Targeted metabolite panel detected in untreated human U2OS osteosarcoma cells

Human U2OS osteosarcoma cells were grown in DMEM with fetal bovine serum. They were rinsed with ammonium carbonate buffer and extracted in cold 80% methanol. The extracts were analysed by targeted ion-pair reversed-phase LC-MS/MS in negative mode, which measures only a predefined panel of metabolites. These untreated wild-type cells were the baseline in a study of how the antioxidant enzyme peroxiredoxin 1 (PRDX1) supports nucleotide and aspartate metabolism during the DNA damage response.

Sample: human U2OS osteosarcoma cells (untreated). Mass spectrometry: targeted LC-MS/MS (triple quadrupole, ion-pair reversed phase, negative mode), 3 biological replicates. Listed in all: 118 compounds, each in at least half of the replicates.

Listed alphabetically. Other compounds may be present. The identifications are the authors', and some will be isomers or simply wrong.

2-Oxobutyric acid
2-Oxoglutaric acid
Adenine
Adipic acid
AICAR  detected in 2 of 3
Allantoin
Aminoadipic acid
AMP
Arabitol
Arginine
Argininosuccinic acid
Asparagine
Aspartic acid
ATP
cAMP
CAR 14:0
CAR 16:0  detected in 2 of 3
CAR 2:0  detected in 2 of 3
CAR 4:0
Carnitine
Citramalic acid
Citric acid or Isocitric acid
Citrulline
CMP
Creatine
Creatine phosphate
Creatinine
CTP
Cystathionine
Cystine
Cytidine
dAMP
dATP
dCMP
Deoxy-(methylthio)adenosine
Deoxyribose phosphate
Deoxyuridine
Dihydrosphingosine
Dihydroxyacetone phosphate
Dihydroxyisovaleric acid
dTTP
FAD
Folic acid
Fructose 1,6-bisphosphate
gamma-Glutamylcysteine
Glutamic acid
Glutamine
Glutathione disulfide
Glyceric acid
Glycine
GTP
Guanosine  detected in 2 of 3
Hexose
Hexose 1-phosphate
Hexose phosphate
Histidine
Homoserine
Hydroxyglutamic acid
Hydroxyglutaric acid
Hypoxanthine
IMP
Isoleucine
Itaconic acid
ITP
Ketovaleric acid
Lactic acid
Leucine
Maleic acid
Malic acid
Malonic acid  detected in 2 of 3
Methionine
N-Acetylglucosamine phosphate
N-Acetylglutamic acid
N-Acetylneuraminic acid
N-Carbamoylaspartic acid
N-Carbamoylglutamic acid
N-Formyltyrosine
NAD+
Orotic acid  detected in 2 of 3
Oxamic acid
Pantothenic acid
Pentahydroxyhexanoic acid
Pentose
Phenylalanine
Phenylpyruvic acid
Phosphoenolpyruvic acid
Phosphoethanolamine
Phosphoglyceric acid
Phosphoserine
Proline
Pyridoxal
Pyridoxal 5'-phosphate
Pyridoxic acid
Pyridoxine
Pyruvic acid
Riboflavin
Ribose 5-phosphate
S-Adenosylhomocysteine
Serine
Succinic acid
Taurine
Thiamine
Threonine
Thymidine
Thymine  detected in 2 of 3
Tryptophan
Tyrosine
UDP-hexose
UMP
Uracil
Uric acid
Uridine
UTP
Valine
Xanthine
Xanthosine
Xylitol
Xylulose 5-phosphate

The list is not ranked by amount and covers only the targeted panel, which spans nucleotides and their precursors, glycolytic and TCA-cycle intermediates, amino acids and short- to long-chain acylcarnitines. Several sets of isomers can't be told apart and are reported as groups, such as hexose, pentose and citric or isocitric acid. Vitamins such as riboflavin, pyridoxine and folic acid are also medium components, so residual medium may contribute to them. The three replicates are parallel wells of a single cell line, not samples from separate individuals.